**Mus musculus Ubqln3 (Ubiquilin-3)**

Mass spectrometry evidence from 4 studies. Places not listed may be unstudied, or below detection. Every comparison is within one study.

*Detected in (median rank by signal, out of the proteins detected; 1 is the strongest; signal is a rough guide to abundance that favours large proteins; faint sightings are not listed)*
• testis: #2900 of 5200 (3 studies, 2300 to 3300)

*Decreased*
• Mov10l1 conditional knockout vs littermate control, in testes of adult mice: quantified only in Control (n=5)
• NHWD870 (4 mg/kg, 3 weeks) vs untreated, in testis of six-week-old male C57 mice: 1.8× (n=3)